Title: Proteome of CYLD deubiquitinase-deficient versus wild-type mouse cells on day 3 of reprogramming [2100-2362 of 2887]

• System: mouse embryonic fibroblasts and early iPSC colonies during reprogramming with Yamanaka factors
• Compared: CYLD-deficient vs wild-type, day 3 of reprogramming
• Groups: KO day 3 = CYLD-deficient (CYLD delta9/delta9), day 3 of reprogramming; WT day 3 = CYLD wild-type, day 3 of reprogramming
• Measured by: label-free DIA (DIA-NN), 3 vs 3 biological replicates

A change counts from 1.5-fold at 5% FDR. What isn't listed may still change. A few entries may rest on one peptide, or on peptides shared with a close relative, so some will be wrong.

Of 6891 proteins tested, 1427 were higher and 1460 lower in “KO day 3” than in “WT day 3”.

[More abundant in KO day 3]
symbol	protein_name	factor
Zfp384	Zinc finger protein 384	1.7x
Ddr2	Discoidin domain-containing receptor 2	1.7x
Mdm2	E3 ubiquitin-protein ligase Mdm2	1.7x
Nup35	Nucleoporin NUP35	1.7x
Reep5	Receptor expression-enhancing protein 5	1.7x
Rap1b	Ras-related protein Rap-1b	1.7x
Pelp1	Proline-, glutamic acid- and leucine-rich protein 1	1.7x
Decr1	2,4-dienoyl-CoA reductase [(3E)-enoyl-CoA-producing], mitochondrial	1.7x
Mypn/Palld	Myopalladin	1.7x
Mtx2	Metaxin-2	1.7x
Kif23	Kinesin-like protein KIF23	1.7x
Chp1	Calcineurin B homologous protein 1	1.7x
Stat1	Signal transducer and activator of transcription 1	1.7x
Sco2	Protein SCO2 homolog, mitochondrial	1.7x
Auh	Methylglutaconyl-CoA hydratase, mitochondrial	1.7x
Slc25a46	Mitochondrial outer membrane protein SLC25A46	1.7x
Atp1b1	Sodium/potassium-transporting ATPase subunit beta-1	1.7x
Abcc1	Multidrug resistance-associated protein 1	1.7x
Tfam	Transcription factor A, mitochondrial	1.7x
Fbll1	RNA 2'-O-methyltransferase FBLL1	1.7x
Plxnb2	Plexin-B2	1.7x
Ogdh	2-oxoglutarate dehydrogenase complex component E1	1.7x
Letmd1	LETM1 domain-containing protein 1	1.7x
Micu2	Calcium uptake protein 2, mitochondrial	1.7x
Lnpep	Leucyl-cystinyl aminopeptidase	1.7x
Erh	Enhancer of rudimentary homolog	1.7x
Pdpr	Pyruvate dehydrogenase phosphatase regulatory subunit, mitochondrial	1.7x
Yif1b	Protein YIF1B	1.7x
Prdx4	Peroxiredoxin-4	1.7x
Sfxn1	Sideroflexin-1	1.7x
Chchd7	Coiled-coil-helix-coiled-coil-helix domain-containing protein 7	1.7x
Ctsd	Cathepsin D	1.7x
Jagn1	Protein jagunal homolog 1	1.7x
Derl1	Derlin-1	1.7x
Itgb3	Integrin beta-3	1.7x
Tm9sf2	Transmembrane 9 superfamily member 2	1.6x
Syvn1	E3 ubiquitin-protein ligase synoviolin	1.6x
Gtpbp4	GTP-binding protein 4	1.6x
Decr2	Peroxisomal 2,4-dienoyl-CoA reductase [(3E)-enoyl-CoA-producing]	1.6x
Las1l	Ribosomal biogenesis protein LAS1L	1.6x
Etfdh	Electron transfer flavoprotein-ubiquinone oxidoreductase, mitochondrial	1.6x
Pnpla8	Calcium-independent phospholipase A2-gamma	1.6x
Wdr46	WD repeat-containing protein 46	1.6x
Sc5d	Lathosterol oxidase	1.6x
Nrp2	Neuropilin-2	1.6x
Tex264	Testis-expressed protein 264 homolog	1.6x
Nup133	Nuclear pore complex protein Nup133	1.6x
Aff4/Rbmx	AF4/FMR2 family member 4	1.6x
Imp3	U3 small nucleolar ribonucleoprotein protein IMP3	1.6x
Retreg3	Reticulophagy regulator 3	1.6x
Tpp1	Tripeptidyl-peptidase 1	1.6x
Spcs2	Signal peptidase complex subunit 2	1.6x
Pcbd2	Pterin-4-alpha-carbinolamine dehydratase 2	1.6x
Agpat4	1-acyl-sn-glycerol-3-phosphate acyltransferase delta	1.6x
Epdr1	Mammalian ependymin-related protein 1	1.6x
Atp2c1	Calcium-transporting ATPase type 2C member 1	1.6x
Gprc5a	Retinoic acid-induced protein 3	1.6x
Timm23	Mitochondrial import inner membrane translocase subunit Tim23	1.6x
Slc25a33	Solute carrier family 25 member 33	1.6x
Pdia4	Protein disulfide-isomerase A4	1.6x
Dpy19l1	Protein C-mannosyl-transferase DPY19L1	1.6x
Wdr18	WD repeat-containing protein 18	1.6x
Mrps28	Small ribosomal subunit protein bS1m	1.6x
Arl5b	ADP-ribosylation factor-like protein 5B	1.6x
Sec61a1	Protein transport protein Sec61 subunit alpha isoform 1	1.6x
Fmn1	Formin-1	1.6x
Nup50	Nuclear pore complex protein Nup50	1.6x
Apool	MICOS complex subunit Mic27	1.6x
Ncln	BOS complex subunit NCLN	1.6x
Degs1	Sphingolipid delta(4)-desaturase DES1	1.6x
Mad1l1	Mitotic spindle assembly checkpoint protein MAD1	1.6x
Zmynd8	Zinc finger, MYND-type-containing 8	1.6x
Sec61b	Protein transport protein Sec61 subunit beta	1.6x
Dhrs4	Dehydrogenase/reductase SDR family member 4	1.6x
Mrpl13	Large ribosomal subunit protein uL13m	1.6x
Tor2a	Torsin-2A	1.6x
Slc35b2	Adenosine 3'-phospho 5'-phosphosulfate transporter 1	1.6x
Mpv17	Mitochondrial inner membrane protein Mpv17	1.6x
Hars2	Histidine--tRNA ligase, mitochondrial	1.6x
Nol10	Nucleolar protein 10	1.6x
Atp6v0a2	V-type proton ATPase 116 kDa subunit a 2	1.6x
Prkcsh	Glucosidase 2 subunit beta	1.6x
Ahnak2	AHNAK nucleoprotein 2	1.6x
Npc2	NPC intracellular cholesterol transporter 2	1.6x
Cmtm4	CKLF-like MARVEL transmembrane domain-containing protein 4	1.6x
Nol6	Nucleolar protein 6	1.6x
Ccdc167	Coiled-coil domain-containing protein 167	1.6x
Mfsd10	Major facilitator superfamily domain-containing protein 10	1.6x
Pigw	Glucosaminyl-phosphatidylinositol-acyltransferase PIGW	1.6x
Chchd4	Mitochondrial intermembrane space import and assembly protein 40	1.6x
Nifk	MKI67 FHA domain-interacting nucleolar phosphoprotein	1.6x
Top2b	DNA topoisomerase 2-beta	1.6x
Psen2	Presenilin-2	1.6x
Lmnb1	Lamin-B1	1.6x
Dnajb9	DnaJ homolog subfamily B member 9	1.6x
Sgcd	Delta-sarcoglycan	1.6x
Slc25a22/Slc25a18	Mitochondrial glutamate carrier 1	1.6x
Tmem9/Tmem9b	Proton-transporting V-type ATPase complex assembly regulator TMEM9	1.6x
Mtdh	Protein LYRIC	1.6x
Etfb	Electron transfer flavoprotein subunit beta	1.6x
Gnaq	Guanine nucleotide-binding protein G(q) subunit alpha	1.6x
Cyb5r3	NADH-cytochrome b5 reductase 3	1.6x
Dgke	Diacylglycerol kinase epsilon	1.6x
Aldh18a1	Delta-1-pyrroline-5-carboxylate synthase	1.6x
Ak3	GTP:AMP phosphotransferase AK3, mitochondrial	1.6x
Gk	Glycerol kinase	1.6x
Ilf3	Interleukin enhancer-binding factor 3	1.6x
Isca2	Iron-sulfur cluster assembly 2 homolog, mitochondrial	1.6x
Hadhb	Trifunctional enzyme subunit beta, mitochondrial	1.6x
Ptpn1	Tyrosine-protein phosphatase non-receptor type 1	1.6x
Chchd3	MICOS complex subunit Mic19	1.6x
Mtx1	Metaxin-1	1.6x
Mybbp1a	Myb-binding protein 1A	1.6x
Pigb	GPI alpha-1,2-mannosyltransferase 3	1.6x
Gm55359	Complex1_LYR_dom domain-containing protein	1.6x
Emg1	Ribosomal RNA small subunit methyltransferase NEP1	1.6x
Ndufb11	NADH dehydrogenase [ubiquinone] 1 beta subcomplex subunit 11, mitochondrial	1.6x
Mrpl1	Large ribosomal subunit protein uL1m	1.6x
Gpnmb	Transmembrane glycoprotein NMB	1.6x
Ndufs3	NADH dehydrogenase [ubiquinone] iron-sulfur protein 3, mitochondrial	1.6x
Ggta1	N-acetyllactosaminide alpha-1,3-galactosyltransferase	1.6x
Ganab	Neutral alpha-glucosidase AB	1.6x
Golga2	Golgin subfamily A member 2	1.6x
Nars2	Asparaginyl-tRNA synthetase	1.6x
Timm13	Mitochondrial import inner membrane translocase subunit Tim13	1.6x
Lrp8	Low-density lipoprotein receptor-related protein 8	1.6x
Srebf2	Sterol regulatory element-binding protein 2	1.6x
Rap2a	Ras-related protein Rap-2a	1.6x
Plod3	Multifunctional procollagen lysine hydroxylase and glycosyltransferase LH3	1.6x
Slco2a1	Solute carrier organic anion transporter family member 2A1	1.6x
Zyx	Zyxin	1.6x

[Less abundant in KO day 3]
gene_name	name	factor
Eef1g	Elongation factor 1-gamma	1.7x
Prmt3	Protein arginine N-methyltransferase 3	1.7x
Ube2o	(E3-independent) E2 ubiquitin-conjugating enzyme UBE2O	1.7x
Naa15	N-alpha-acetyltransferase 15, NatA auxiliary subunit	1.7x
Adat2	tRNA-specific adenosine deaminase 2	1.7x
Cbr1	Carbonyl reductase [NADPH] 1	1.7x
Sh3glb2	Endophilin-B2	1.7x
Strada	STE20-related kinase adapter protein alpha	1.7x
Snap29	Synaptosomal-associated protein 29	1.7x
Gtf2f2	General transcription factor IIF subunit 2	1.7x
Mvk	Mevalonate kinase	1.7x
Tpd52	Tumor protein D52	1.7x
Ttl	Tubulin--tyrosine ligase	1.7x
Mical1	[F-actin]-monooxygenase MICAL1	1.7x
Arcn1	Coatomer subunit delta	1.7x
Xpo7	Exportin-7	1.7x
Ifrd2	Interferon-related developmental regulator 2	1.7x
Bin1	Myc box-dependent-interacting protein 1	1.7x
Cnbp	CCHC-type zinc finger nucleic acid binding protein	1.7x
Pdlim5	PDZ and LIM domain protein 5	1.7x
Gabarap	Gamma-aminobutyric acid receptor-associated protein	1.7x
Ccdc88c	Protein Daple	1.7x
Tjap1	Tight junction-associated protein 1	1.7x
Ltv1	Protein LTV1 homolog	1.7x
Nap1l4	Nucleosome assembly protein 1-like 4	1.7x
Hspa4	Heat shock 70 kDa protein 4	1.7x
Ttc3	E3 ubiquitin-protein ligase TTC3	1.7x
Dock11	Dedicator of cytokinesis protein 11	1.7x
Mid1	E3 ubiquitin-protein ligase Midline-1	1.7x
Usp47	Ubiquitin carboxyl-terminal hydrolase 47	1.7x
Dlgap4	Disks large-associated protein 4	1.7x
Ado	2-aminoethanethiol dioxygenase	1.7x
Cops3	COP9 signalosome complex subunit 3	1.7x
Gkap1	G kinase-anchoring protein 1	1.7x
Oard1	ADP-ribose glycohydrolase OARD1	1.7x
Zrsr2-ps1	U2 small nuclear ribonucleoprotein auxiliary factor 35 kDa subunit-related protein 2-like	1.7x
Arfip2	Arfaptin-2	1.7x
Qser1	Glutamine and serine-rich protein 1	1.7x
Smn1	Survival motor neuron protein	1.7x
Cnot3	CCR4-NOT transcription complex subunit 3	1.7x
Cops2	COP9 signalosome complex subunit 2	1.7x
Mtg2	Mitochondrial ribosome-associated GTPase 2	1.7x
Taok3	Serine/threonine-protein kinase TAO3	1.7x
Spp2	Secreted phosphoprotein 24	1.7x
Gpatch8	G patch domain-containing protein 8	1.7x
Capn1	Calpain-1 catalytic subunit	1.7x
Ints11	Integrator complex subunit 11	1.7x
Papss2	Bifunctional 3'-phosphoadenosine 5'-phosphosulfate synthase 2	1.7x
Ddx19a	ATP-dependent RNA helicase DDX19A	1.7x
Afdn	Afadin	1.7x
Apex1	DNA repair nuclease/redox regulator APEX1	1.7x
Pdcl3	Phosducin-like protein 3	1.7x
Pnpo	Pyridoxine-5'-phosphate oxidase	1.7x
Psmb2	Proteasome subunit beta type-2	1.7x
Osbp	Oxysterol-binding protein 1	1.7x
Txlna	Alpha-taxilin	1.7x
Spdl1	Protein Spindly	1.7x
Tfe3/Tfeb	Transcription factor E3	1.7x
Rpap2	Putative RNA polymerase II subunit B1 CTD phosphatase Rpap2	1.7x
Cep170b	Centrosomal protein of 170 kDa protein B	1.7x
Rin1	Ras and Rab interactor 1	1.7x
Cap1	Adenylyl cyclase-associated protein 1	1.7x
Ccnd1	G1/S-specific cyclin-D1	1.7x
Ctdp1	RNA polymerase II subunit A C-terminal domain phosphatase	1.7x
Eef1a2	Elongation factor 1-alpha 2	1.7x
Papola	Poly(A) polymerase alpha	1.7x
Gins1	DNA replication complex GINS protein PSF1	1.7x
Rbm3	RNA-binding protein 3	1.7x
Thada	tRNA (32-2'-O)-methyltransferase regulator THADA	1.6x
Shq1	Protein SHQ1 homolog	1.6x
Mettl3	N(6)-adenosine-methyltransferase catalytic subunit METTL3	1.6x
Rcbtb2	RCC1 and BTB domain-containing protein 2	1.6x
Nutf2	Nuclear transport factor 2	1.6x
Anks1a	Ankyrin repeat and SAM domain-containing protein 1A	1.6x
Naca	Nascent polypeptide-associated complex subunit alpha, muscle-specific form	1.6x
Snx5	Sorting nexin-5	1.6x
Scrn1	Secernin-1	1.6x
Acp1	Low molecular weight phosphotyrosine protein phosphatase	1.6x
Rabepk	Rab9 effector protein with kelch motifs	1.6x
Dnaaf5	Dynein axonemal assembly factor 5	1.6x
Tnks1bp1	182 kDa tankyrase-1-binding protein	1.6x
Pacsin2	Protein kinase C and casein kinase substrate in neurons protein 2	1.6x
Smg8	Nonsense-mediated mRNA decay factor SMG8	1.6x
Wdr1	WD repeat-containing protein 1	1.6x
Tbc1d2	TBC1 domain family member 2A	1.6x
Stambp	STAM-binding protein	1.6x
Gtf3c6	General transcription factor 3C polypeptide 6	1.6x
Mnt	Max-binding protein MNT	1.6x
Znf583	Zinc finger protein 583	1.6x
Prdx2	Peroxiredoxin-2	1.6x
Spast	Spastin	1.6x
Rps19	Small ribosomal subunit protein eS19	1.6x
Prpsap1	Phosphoribosyl pyrophosphate synthase-associated protein 1	1.6x
Ydjc	Carbohydrate deacetylase	1.6x
Ocrl	Inositol polyphosphate 5-phosphatase OCRL	1.6x
Sde2	Splicing regulator SDE2	1.6x
Ctps1	CTP synthase 1	1.6x
Sash1	SAM and SH3 domain-containing protein 1	1.6x
Asb6	Ankyrin repeat and SOCS box protein 6	1.6x
Abce1	ATP-binding cassette sub-family E member 1	1.6x
Stxbp2	Syntaxin-binding protein 2	1.6x
Znfx1	NFX1-type zinc finger-containing protein 1	1.6x
Rpl19	Large ribosomal subunit protein eL19	1.6x
Bcr	Breakpoint cluster region protein	1.6x
Fkbp15	FK506-binding protein 15	1.6x
Magee1	Melanoma-associated antigen E1	1.6x
Ncapg	Non-SMC condensin I complex, subunit G	1.6x
Tbc1d24	TBC1 domain family member 24	1.6x
Nt5c3b	7-methylguanosine phosphate-specific 5'-nucleotidase	1.6x
Heatr5a	HEAT repeat-containing protein 5A	1.6x
Ccdc50	Coiled-coil domain-containing protein 50	1.6x
Agap1	Arf-GAP with GTPase, ANK repeat and PH domain-containing protein 1	1.6x
Adcy6	Adenylate cyclase type 6	1.6x
Ube2r2/Cdc34	Ubiquitin-conjugating enzyme E2 R2	1.6x
Nsmce2	E3 SUMO-protein ligase NSE2	1.6x
Ap5z1	AP-5 complex subunit zeta-1	1.6x
Cdc42bpg	Serine/threonine-protein kinase MRCK gamma	1.6x
Micall2	MICAL-like protein 2	1.6x
Ammecr1	Nuclear protein AMMECR1	1.6x
Plaa	Phospholipase A-2-activating protein	1.6x
Hkdc1	Hexokinase HKDC1	1.6x
Rps6kb2	Ribosomal protein S6 kinase beta-2	1.6x
Dnajb4	DnaJ homolog subfamily B member 4	1.6x
Gsr	Glutathione reductase, mitochondrial	1.6x
Rhof	Rho-related GTP-binding protein RhoF	1.6x
Rps5	Small ribosomal subunit protein uS7	1.6x
Zc3h4	Zinc finger CCCH domain-containing protein 4	1.6x
Cul3	Cullin-3	1.6x
Lrrfip1	Leucine-rich repeat flightless-interacting protein 1	1.6x
Mat2a	S-adenosylmethionine synthase isoform type-2	1.6x
Tango2	Transport and Golgi organization 2 homolog	1.6x
Otud4	OTU domain-containing protein 4	1.6x